Title: Sorted GABAergic interneurons compared with other cortical cells in the sham-operated mouse brain [1-291 of 1166]

In GAD67-GFP mice, GABAergic interneurons express green fluorescent protein. The cortex of sham-operated young mice was dissociated and sorted by flow cytometry into GFP-positive interneurons and GFP-negative cells, the latter a mix of glia, vascular cells and non-GABAergic neurons. The comparison therefore contrasts a defined neuronal class with the rest of the cortical cell population.

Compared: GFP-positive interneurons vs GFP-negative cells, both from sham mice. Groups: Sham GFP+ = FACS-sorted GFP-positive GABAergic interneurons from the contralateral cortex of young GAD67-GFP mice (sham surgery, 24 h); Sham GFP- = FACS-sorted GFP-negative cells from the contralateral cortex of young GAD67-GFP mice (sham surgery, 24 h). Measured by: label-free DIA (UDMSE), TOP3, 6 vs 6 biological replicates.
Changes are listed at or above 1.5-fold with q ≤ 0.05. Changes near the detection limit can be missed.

Of 3061 proteins tested, 504 were higher and 662 lower in “Sham GFP+” than in “Sham GFP-”.

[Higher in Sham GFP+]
• Map3k5 – Mitogen-activated protein kinase kinase kinase 5 [O35099]  15×
• Arhgap35 – Rho GTPase-activating protein 35 [Q91YM2]  14×
• Cdc25a – M-phase inducer phosphatase 1 [P48964]  12×
• Dcx – Neuronal migration protein doublecortin [O88809]  12×
• Dpysl5 – Dihydropyrimidinase-related protein 5 [Q9EQF6]  10×
• Elavl2 – ELAV-like protein 2 [Q60899]  8.4×
• Hmgb3 – High mobility group protein B3 [O54879]  8.4×
• Pik3cg – Phosphatidylinositol 4,5-bisphosphate 3-kinase catalytic subunit gamma isoform [Q9JHG7]  8×
• Septin8 – Septin-8 [Q8CHH9]  7.6×
• Ppp1r14b – Protein phosphatase 1 regulatory subunit 14B [Q62084]  7×
• Tcerg1 – Transcription elongation regulator 1 [Q8CGF7]  6.8×
• Cep128 – Centrosomal protein of 128 kDa [Q8BI22]  6.6×
• Kif11 – Kinesin-like protein KIF11 [Q6P9P6]  6.5×
• Eif3d – Eukaryotic translation initiation factor 3 subunit D [O70194]  6.5×
• Map1b – Microtubule-associated protein 1B [P14873]  6.4×
• Tubb3 – Tubulin beta-3 chain [Q9ERD7]  6.4×
• Rilpl1 – RILP-like protein 1 [Q9JJC6]  6.4×
• Arhgef12 – Rho guanine nucleotide exchange factor 12 [Q8R4H2]  6.2×
• Crmp1 – Dihydropyrimidinase-related protein 1 [P97427]  6.2×
• Plxnb1 – Plexin-B1 [Q8CJH3]  5.8×
• H2bc21 – Histone H2B type 2-E [Q64524]  5.7×
• Tubal3 – Tubulin alpha chain-like 3 [Q3UX10]  5.6×
• Bcas1 – Breast carcinoma-amplified sequence 1 homolog [Q80YN3]  5.6×
• Prdm16 – Histone-lysine N-methyltransferase PRDM16 [A2A935]  5.6×
• Mybbp1a – Myb-binding protein 1A [Q7TPV4]  5.5×
• Hspg2 – Basement membrane-specific heparan sulfate proteoglycan core protein [Q05793]  5.4×
• Calb2 – Calretinin [Q08331]  5.4×
• Hist1h2bp – Histone H2B type 1-P [Q8CGP2]  5.4×
• Card11 – Caspase recruitment domain-containing protein 11 [Q8CIS0]  5.4×
• Dclk2 – Serine/threonine-protein kinase DCLK2 [Q6PGN3]  5.3×
• Usp9x – Ubiquitin carboxyl-terminal hydrolase 9X [P70398]  5.2×
• Nbeal2 – Neurobeachin-like protein 2 [Q6ZQA0]  5.2×
• Msh6 – DNA mismatch repair protein Msh6 [P54276]  5.1×
• Map2 – Microtubule-associated protein 2 [P20357]  5.1×
• Ttf2 – Transcription termination factor 2 [Q5NC05]  5.1×
• Septin6 – Septin-6 [Q9R1T4]  5×
• Serpinc1 – Antithrombin-III [P32261]  5×
• Cpt2 – Carnitine O-palmitoyltransferase 2, mitochondrial [P52825]  5×
• Myof – Myoferlin [Q69ZN7]  4.8×
• Stmn1 – Stathmin [P54227]  4.7×
• Jpt1 – Jupiter microtubule associated homolog 1 [P97825]  4.6×
• Rufy3 – Protein RUFY3 [Q9D394]  4.5×
• Add2 – Beta-adducin [Q9QYB8]  4.5×
• Atp10d – Phospholipid-transporting ATPase VD [Q8K2X1]  4.5×
• Uchl1 – Ubiquitin carboxyl-terminal hydrolase isozyme L1 [Q9R0P9]  4.3×
• Nfib – Nuclear factor 1 B-type [P97863]  4.3×
• Mia2 – Melanoma inhibitory activity protein 2 [Q91ZV0]  4.3×
• Was – Actin nucleation-promoting factor WAS [P70315]  4.2×
• Pbx1 – Pre-B-cell leukemia transcription factor 1 [P41778]  4.2×
• Rbm4b – RNA-binding protein 4B [Q8VE92]  4.2×
• Ift172 – Intraflagellar transport protein 172 homolog [Q6VH22]  4.2×
• Mapt – Microtubule-associated protein tau [P10637]  4.1×
• Elavl3 – ELAV-like protein 3 [Q60900]  4.1×
• Dpysl3 – Dihydropyrimidinase-related protein 3 [Q62188]  4.1×
• Dclk1 – Serine/threonine-protein kinase DCLK1 [Q9JLM8]  4.1×
• Arhgef28 – Rho guanine nucleotide exchange factor 28 [P97433]  4.1×
• Alpk3 – Alpha-protein kinase 3 [Q924C5]  4.1×
• D1Pas1 – Putative ATP-dependent RNA helicase Pl10 [P16381]  4×
• Dynlrb1 – Dynein light chain roadblock-type 1 [P62627]  4×
• Ush2A – Usherin [Q2QI47]  4×
• Ocrl – Inositol polyphosphate 5-phosphatase OCRL [Q6NVF0]  4×
• Pnkp – Bifunctional polynucleotide phosphatase/kinase [Q9JLV6]  3.8×
• Khdrbs3 – KH domain-containing, RNA-binding, signal transduction-associated protein 3 [Q9R226]  3.8×
• Cdk5rap2 – CDK5 regulatory subunit-associated protein 2 [Q8K389]  3.7×
• Septin5 – Septin-5 [Q9Z2Q6]  3.7×
• Praf2 – PRA1 family protein 2 [Q9JIG8]  3.7×
• Dpysl4 – Dihydropyrimidinase-related protein 4 [O35098]  3.7×
• Rbmx – RNA-binding motif protein, X chromosome [Q9WV02]  3.6×
• Elavl4 – ELAV-like protein 4 [Q61701]  3.6×
• Sncb – Beta-synuclein [Q91ZZ3]  3.6×
• Ccdc171 – Coiled-coil domain-containing protein 171 [E9Q1U1]  3.6×
• Capn11 – Calpain-11 [Q6J756]  3.5×
• Rock1 – Rho-associated protein kinase 1 [P70335]  3.5×
• Rbfox2 – RNA binding protein fox-1 homolog 2 [Q8BP71]  3.5×
• Nat10 – RNA cytidine acetyltransferase [Q8K224]  3.5×
• Pou3f2 – POU domain, class 3, transcription factor 2 [P31360]  3.4×
• Pbrm1 – Protein polybromo-1 [Q8BSQ9]  3.4×
• Arid4b – AT-rich interactive domain-containing protein 4B [A2CG63]  3.4×
• Txnrd1 – Thioredoxin reductase 1, cytoplasmic [Q9JMH6]  3.4×
• Tmem35a – Novel acetylcholine receptor chaperone [Q9D328]  3.4×
• Dlg3 – Disks large homolog 3 [P70175]  3.4×
• Prkdc – DNA-dependent protein kinase catalytic subunit [P97313]  3.4×
• Pcbp3 – Poly(rC)-binding protein 3 [P57722]  3.3×
• Celf1 – CUGBP Elav-like family member 1 [P28659]  3.3×
• Daam2 – Disheveled-associated activator of morphogenesis 2 [Q80U19]  3.3×
• Mcm6 – DNA replication licensing factor MCM6 [P97311]  3.3×
• Bpnt2 – Golgi-resident adenosine 3',5'-bisphosphate 3'-phosphatase [Q80V26]  3.3×
• Hdgfl3 – Hepatoma-derived growth factor-related protein 3 [Q9JMG7]  3.2×
• Aftph – Aftiphilin [Q80WT5]  3.2×
• Hnrnpll – Heterogeneous nuclear ribonucleoprotein L-like [Q921F4]  3.2×
• Nfix – Nuclear factor 1 X-type [P70257]  3.2×
• Nasp – Nuclear autoantigenic sperm protein [Q99MD9]  3.2×
• Ly75 – Lymphocyte antigen 75 [Q60767]  3.2×
• Top2b – DNA topoisomerase 2-beta [Q64511]  3.2×
• Sh3gl2 – Endophilin-A1 [Q62420]  3.2×
• Usp25 – Ubiquitin carboxyl-terminal hydrolase 25 [P57080]  3.2×
• Ash1l – Histone-lysine N-methyltransferase ASH1L [Q99MY8]  3.2×
• Rraga – Ras-related GTP-binding protein A [Q80X95]  3.2×
• Map1lc3b – Microtubule-associated protein 1 light chain 3 beta [Q9CQV6]  3.2×
• Atp12a – Potassium-transporting ATPase alpha chain 2 [Q9Z1W8]  3.1×
• Cask – Peripheral plasma membrane protein CASK [O70589]  3.1×
• Arf6 – ADP-ribosylation factor 6 [P62331]  3.1×
• Psip1 – PC4 and SFRS1-interacting protein [Q99JF8]  3.1×
• Tbc1d1 – TBC1 domain family member 1 [Q60949]  3.1×
• Cul4b – Cullin-4B [A2A432]  3.1×
• Dmxl1 – DmX-like protein 1 [Q6PNC0]  3.1×
• Ybx2 – Y-box-binding protein 2 [Q9Z2C8]  3.1×
• Mcm3 – DNA replication licensing factor MCM3 [P25206]  3.1×
• Tra2a – Transformer-2 protein homolog alpha [Q6PFR5]  3.1×
• Mycbp2 – E3 ubiquitin-protein ligase MYCBP2 [Q7TPH6]  3×
• Fam169a – Soluble lamin-associated protein of 75 kDa [Q5XG69]  3×
• Strbp – Spermatid perinuclear RNA-binding protein [Q91WM1]  3×

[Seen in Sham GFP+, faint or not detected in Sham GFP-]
• Phf6 – PHD finger protein 6 [Q9D4J7]  6/6 replicates
• Ppp3cb – Serine/threonine-protein phosphatase 2B catalytic subunit beta isoform [P48453]  6/6 replicates
• Dixdc1 – Dixin [Q80Y83]  5/6 replicates
• Nudt4 – Diphosphoinositol polyphosphate phosphohydrolase 2 [Q8R2U6]  6/6 replicates
• Actl6b – Actin-like protein 6B [Q99MR0]  6/6 replicates
• Gpsm1 – G-protein-signaling modulator 1 [Q6IR34]  5/6 replicates
• Cnnm2 – Metal transporter CNNM2 [Q3TWN3]  6/6 replicates
• Gsk3a – Glycogen synthase kinase-3 alpha [Q2NL51]  6/6 replicates
• Snap91 – Clathrin coat assembly protein AP180 [Q61548]  5/6 replicates
• Cemip2 – Cell surface hyaluronidase [Q5FWI3]  5/6 replicates
• Cadps – Calcium-dependent secretion activator 1 [Q80TJ1]  6/6 replicates
• Srgap3 – SLIT-ROBO Rho GTPase-activating protein 3 [Q812A2]  5/6 replicates
• Tsc22d3 – TSC22 domain family protein 3 [Q9Z2S7]  6/6 replicates

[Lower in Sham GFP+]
• Atp8b5 – Phospholipid-transporting ATPase FetA [A3FIN4]  29×
• Rgs10 – Regulator of G-protein signaling 10 [Q9CQE5]  25×
• Pycard – Apoptosis-associated speck-like protein containing a CARD [Q9EPB4]  23×
• Vps4b – Vacuolar protein sorting-associated protein 4B [P46467]  21×
• Ehd4 – EH domain-containing protein 4 [Q9EQP2]  20×
• Anxa3 – Annexin A3 [O35639]  18×
• Kctd12 – BTB/POZ domain-containing protein KCTD12 [Q6WVG3]  16×
• Pnp – Purine nucleoside phosphorylase [P23492]  15×
• Arhgap5 – Rho GTPase-activating protein 5 [P97393]  15×
• Coro1a – Coronin-1A [O89053]  15×
• Aif1 – Allograft inflammatory factor 1 [O70200]  14×
• Arhgdib – Rho GDP-dissociation inhibitor 2 [Q61599]  14×
• Lcp1 – Plastin-2 [Q61233]  14×
• Ctss – Cathepsin S [O70370]  13×
• Pcm1 – Pericentriolar material 1 protein [Q9R0L6]  11×
• H2ac20 – Histone H2A type 2-C [Q64523]  11×
• Sfmbt2 – Scm-like with four MBT domains protein 2 [Q5DTW2]  11×
• Lrrc8c – Volume-regulated anion channel subunit LRRC8C [Q8R502]  9.9×
• Rufy2 – RUN and FYVE domain-containing protein 2 [Q8R4C2]  9.8×
• Bsg – Basigin [P18572]  9.7×
• Specc1l – Cytospin-A [Q2KN98]  9.6×
• Wasf2 – Actin-binding protein WASF2 [Q8BH43]  9.4×
• Abcb1a – ATP-dependent translocase ABCB1 [P21447]  9.1×
• Vwa5a – von Willebrand factor A domain-containing protein 5A [Q99KC8]  9×
• Tf – Serotransferrin [Q921I1]  8.7×
• Adss1 – Adenylosuccinate synthetase isozyme 1 [P28650]  7.8×
• Zgrf1 – 5'-3' DNA helicase ZGRF1 [Q0VGT4]  7.7×
• Gsta4 – Glutathione S-transferase A4 [P24472]  7.7×
• Tuba8 – Tubulin alpha-8 chain [Q9JJZ2]  7.6×
• Gmpr2 – GMP reductase 2 [Q99L27]  7.5×
• Rhog – Rho-related GTP-binding protein RhoG [P84096]  7.2×
• Sbf1 – Myotubularin-related protein 5 [Q6ZPE2]  6.9×
• Ca2 – Carbonic anhydrase 2 [P00920]  6.8×
• Glul – Glutamine synthetase [P15105]  6.7×
• Kif1c – Kinesin-like protein KIF1C [O35071]  6.6×
• Scamp2 – Secretory carrier-associated membrane protein 2 [Q9ERN0]  6.5×
• Efhd2 – EF-hand domain-containing protein D2 [Q9D8Y0]  6.5×
• Cavin1 – Caveolae-associated protein 1 [O54724]  6.5×
• Anxa5 – Annexin A5 [P48036]  6.4×
• Msn – Moesin [P26041]  6.4×
• Tasor – Protein TASOR [Q69ZR9]  6.3×
• Ofd1 – Centriole and centriolar satellite protein OFD1 [Q80Z25]  6.3×
• Tfrc – Transferrin receptor protein 1 [Q62351]  6.3×
• Fermt3 – Fermitin family homolog 3 [Q8K1B8]  6.2×
• Rps6ka1 – Ribosomal protein S6 kinase alpha-1 [P18653]  6.1×
• Smtn – Smoothelin [Q921U8]  6×
• Ahcyl1 – S-adenosylhomocysteine hydrolase-like protein 1 [Q80SW1]  5.9×
• Cryl1 – Lambda-crystallin homolog [Q99KP3]  5.9×
• Eml4 – Echinoderm microtubule-associated protein-like 4 [Q3UMY5]  5.8×
• Slc16a1 – Monocarboxylate transporter 1 [P53986]  5.8×
• Ncf1 – Neutrophil cytosol factor 1 [Q09014]  5.8×
• Ubqln4 – Ubiquilin-4 [Q99NB8]  5.8×
• Acsl6 – Long-chain-fatty-acid--CoA ligase 6 [Q91WC3]  5.6×
• Twf2 – Twinfilin-2 [Q9Z0P5]  5.6×
• Asph – Aspartyl/asparaginyl beta-hydroxylase [Q8BSY0]  5.6×
• Hk2 – Hexokinase-2 [O08528]  5.5×
• Cyfip1 – Cytoplasmic FMR1-interacting protein 1 [Q7TMB8]  5.5×
• Picalm – Phosphatidylinositol-binding clathrin assembly protein [Q7M6Y3]  5.5×
• Cdc42 – Cell division control protein 42 homolog [P60766]  5.4×
• Ppic – Peptidyl-prolyl cis-trans isomerase C [P30412]  5.4×
• Ndrg1 – Protein NDRG1 [Q62433]  5.3×
• Gmpr – GMP reductase 1 [Q9DCZ1]  5.3×
• Ppt1 – Palmitoyl-protein thioesterase 1 [O88531]  5.3×
• Tst – Thiosulfate sulfurtransferase [P52196]  5.3×
• Lsp1 – Lymphocyte-specific protein 1 [P19973]  5.3×
• Frem2 – FRAS1-related extracellular matrix protein 2 [Q6NVD0]  5.2×
• Acsbg1 – Long-chain-fatty-acid--CoA ligase ACSBG1 [Q99PU5]  5.2×
• Hbb-b1 – Hemoglobin subunit beta-1 [P02088]  5.2×
• Iqgap1 – Ras GTPase-activating-like protein IQGAP1 [Q9JKF1]  5.2×
• Gstm2 – Glutathione S-transferase Mu 2 [P15626]  5.2×
• Uba6 – Ubiquitin-like modifier-activating enzyme 6 [Q8C7R4]  5.1×
• Tspan7 – Tetraspanin-7 [Q62283]  5.1×
• Pon2 – Serum paraoxonase/arylesterase 2 [Q62086]  5.1×
• Slc2a1 – Solute carrier family 2, facilitated glucose transporter member 1 [P17809]  5.1×
• Gda – Guanine deaminase [Q9R111]  5×
• Fmnl1 – Formin-like protein 1 [Q9JL26]  4.8×
• Bin1 – Myc box-dependent-interacting protein 1 [O08539]  4.8×
• Rock2 – Rho-associated protein kinase 2 [P70336]  4.8×
• Brca1 – Breast cancer type 1 susceptibility protein homolog [P48754]  4.7×
• Hba – Hemoglobin subunit alpha [P01942]  4.7×
• Itgb1 – Integrin beta-1 [P09055]  4.7×
• Dennd10 – DENN domain-containing protein 10 [Q9D8N2]  4.6×
• Myh7b – Myosin-7B [A2AQP0]  4.6×
• Fkbp5 – Peptidyl-prolyl cis-trans isomerase FKBP5 [Q64378]  4.6×
• Elmo1 – Engulfment and cell motility protein 1 [Q8BPU7]  4.5×
• Clic1 – Chloride intracellular channel protein 1 [Q9Z1Q5]  4.5×
• Tpp1 – Tripeptidyl-peptidase 1 [O89023]  4.5×
• Strn4 – Striatin-4 [P58404]  4.5×
• Flnb – Filamin-B [Q80X90]  4.4×
• Anxa4 – Annexin A4 [P97429]  4.3×
• Myh9 – Myosin-9 [Q8VDD5]  4.3×
• Gpx1 – Glutathione peroxidase 1 [P11352]  4.3×
• Slc1a2 – Excitatory amino acid transporter 2 [P43006]  4.3×
• Cyrib – CYFIP-related Rac1 interactor B [Q921M7]  4.2×
• Slc1a3 – Excitatory amino acid transporter 1 [P56564]  4.2×
• Dmd – Dystrophin [P11531]  4.2×
• Ptgr3 – Prostaglandin reductase-3 [Q8BGC4]  4.2×
• Acsf2 – Medium-chain acyl-CoA ligase ACSF2, mitochondrial [Q8VCW8]  4.2×
• Aldh2 – Aldehyde dehydrogenase, mitochondrial [P47738]  4.2×
• Tnrc18 – Trinucleotide repeat-containing gene 18 protein [Q80WC3]  4.2×
• Cotl1 – Coactosin-like protein [Q9CQI6]  4.1×
• Dhx57 – Putative ATP-dependent RNA helicase DHX57 [Q6P5D3]  4.1×
• Slc7a5 – Large neutral amino acids transporter small subunit 1 [Q9Z127]  4.1×
• Necap2 – Adaptin ear-binding coat-associated protein 2 [Q9D1J1]  4.1×
• Vamp3 – Vesicle-associated membrane protein 3 [P63024]  4.1×
• Snx2 – Sorting nexin-2 [Q9CWK8]  4×
• Cetn2 – Centrin-2 [Q9R1K9]  4×
• Epb41l2 – Band 4.1-like protein 2 [O70318]  3.9×
• H1-6 – Histone H1t [Q07133]  3.9×
• Kif5a – Kinesin heavy chain isoform 5A [P33175]  3.9×
• Gripap1 – GRIP1-associated protein 1 [Q8VD04]  3.9×
• Stat5b – Signal transducer and activator of transcription 5B [P42232]  3.8×
• Aqp4 – Aquaporin-4 [P55088]  3.8×

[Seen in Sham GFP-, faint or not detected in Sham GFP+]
• Ptgs1 – Prostaglandin G/H synthase 1 [P22437]  6/6 replicates
• Uba52 – Ubiquitin-ribosomal protein eL40 fusion protein [P62984]  6/6 replicates
• Bin2 – Bridging integrator 2 [D3Z6Q9]  6/6 replicates
• Sting1 – Stimulator of interferon genes protein [Q3TBT3]  6/6 replicates
• B2m – Beta-2-microglobulin [P01887]  6/6 replicates
• Phyhd1 – Phytanoyl-CoA dioxygenase domain-containing protein 1 [Q9DB26]  6/6 replicates
• Pon3 – Serum paraoxonase/lactonase 3 [Q62087]  6/6 replicates
• S100a9 – Protein S100-A9 [P31725]  6/6 replicates
• Eif1b – Eukaryotic translation initiation factor 1b [Q9CXU9]  6/6 replicates
• P2ry12 – P2Y purinoceptor 12 [Q9CPV9]  6/6 replicates
• Lgals9 – Galectin-9 [O08573]  6/6 replicates
• Lyn – Tyrosine-protein kinase Lyn [P25911]  6/6 replicates
• Hbz – Hemoglobin subunit zeta [P06467]  5/6 replicates
• Capg – Macrophage-capping protein [P24452]  6/6 replicates
• Sparc – SPARC [P07214]  6/6 replicates
• Ngp – Neutrophilic granule protein [O08692]  6/6 replicates
• Camp – Cathelicidin antimicrobial peptide [P51437]  6/6 replicates
• Blvrb – Flavin reductase (NADPH) [Q923D2]  6/6 replicates
• F11r – Junctional adhesion molecule A [O88792]  6/6 replicates
• Tuba1c – Tubulin alpha-1C chain [P68373]  6/6 replicates
• Pip4k2a – Phosphatidylinositol 5-phosphate 4-kinase type-2 alpha [O70172]  6/6 replicates
• Arl11 – ADP-ribosylation factor-like protein 11 [Q6P3A9]  6/6 replicates
• Ugt1a7 – UDP-glucuronosyltransferase 1A7 [Q6ZQM8]  6/6 replicates
• Rcsd1 – CapZ-interacting protein [Q3UZA1]  5/6 replicates
• Unc80 – Protein unc-80 homolog [Q8BLN6]  6/6 replicates
• Gemin5 – Gem-associated protein 5 [Q8BX17]  6/6 replicates
• Scn5a – Sodium channel protein type 5 subunit alpha [Q9JJV9]  6/6 replicates
• Ccdc178 – Coiled-coil domain-containing protein 178 [Q8CDV0]  6/6 replicates
• Eml5 – Echinoderm microtubule-associated protein-like 5 [Q8BQM8]  5/6 replicates
• Cd180 – CD180 antigen [Q62192]  6/6 replicates
• Nherf1 – Na(+)/H(+) exchange regulatory cofactor NHE-RF1 [P70441]  6/6 replicates
• Il16 – Pro-interleukin-16 [O54824]  6/6 replicates
• Prodh – Proline dehydrogenase 1, mitochondrial [Q9WU79]  6/6 replicates
• Tgm2 – Protein-glutamine gamma-glutamyltransferase 2 [P21981]  6/6 replicates
• Pgam2 – Phosphoglycerate mutase 2 [O70250]  6/6 replicates
• Ank1 – Ankyrin-1 [Q02357]  6/6 replicates
• Podxl – Podocalyxin [Q9R0M4]  5/6 replicates
• Rab3il1 – Guanine nucleotide exchange factor for Rab-3A [Q8VDV3]  6/6 replicates
• Pald1 – Paladin [P70261]  6/6 replicates
• Rab32 – Ras-related protein Rab-32 [Q9CZE3]  6/6 replicates
• Ptprb – Receptor-type tyrosine-protein phosphatase beta [B2RU80]  6/6 replicates
• Gnb3 – Guanine nucleotide-binding protein G(I)/G(S)/G(T) subunit beta-3 [Q61011]  5/6 replicates
• Arhgap25 – Rho GTPase-activating protein 25 [Q8BYW1]  6/6 replicates
• Atp5if1 – ATPase inhibitor, mitochondrial [O35143]  5/6 replicates
• Alox5 – Polyunsaturated fatty acid 5-lipoxygenase [P48999]  6/6 replicates
• Lrrk1 – Leucine-rich repeat serine/threonine-protein kinase 1 [Q3UHC2]  6/6 replicates
• Tnn – Tenascin-N [Q80Z71]  5/6 replicates
• Ptprc – Receptor-type tyrosine-protein phosphatase C [P06800]  5/6 replicates
• Hck – Tyrosine-protein kinase HCK [P08103]  6/6 replicates
• Rnaset2 – Ribonuclease T2 [Q9CQ01]  6/6 replicates
• Clu – Clusterin [Q06890]  6/6 replicates
• Casp8 – Caspase-8 [O89110]  6/6 replicates
• F13a1 – Coagulation factor XIII A chain [Q8BH61]  6/6 replicates

The interneuron side is enriched in neuronal and developmental proteins such as doublecortin, tubulin beta-3, Map1b, Crmp1, Dpysl5, Elavl2 and the interneuron marker calretinin, with synaptic-vesicle proteins AP180 (Snap91) and Cadps detected only there. The other side carries microglial proteins (Aif1, cathepsin S, coronin-1A, plastin-2, Lyn) and the endothelial drug transporter Abcb1a, and the microglial receptor P2ry12 was not detected in interneurons. Differences reflect cell identity, with the GFP-negative fraction being heterogeneous.